== Pseudomonas aeruginosa PA1202 (Probable hydrolase) ==

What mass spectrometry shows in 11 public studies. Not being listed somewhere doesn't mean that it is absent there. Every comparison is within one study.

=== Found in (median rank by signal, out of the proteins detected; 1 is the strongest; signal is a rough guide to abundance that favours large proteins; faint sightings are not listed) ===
* cultured cells — #470 of 3100 (8 studies, middle half 290 to 1000)
* cultured cells (Pseudomonas aeruginosa with Pseudomonas phage WCHPA-P1) — #1400 of 3400 (1 study)
* intracellular in epithelial cells (Pseudomonas aeruginosa with Homo sapiens) — #1700 of 4200 (1 study)
* cultured cells (Pseudomonas aeruginosa with Pseudomonas phage phiKZ) — #1500 of 3000 (2 studies, 1300 to 1600)

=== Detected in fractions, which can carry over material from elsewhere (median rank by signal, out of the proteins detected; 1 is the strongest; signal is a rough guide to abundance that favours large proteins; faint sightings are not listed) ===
* cultured cells, extracellular vesicles — #280 of 1800 (1 study)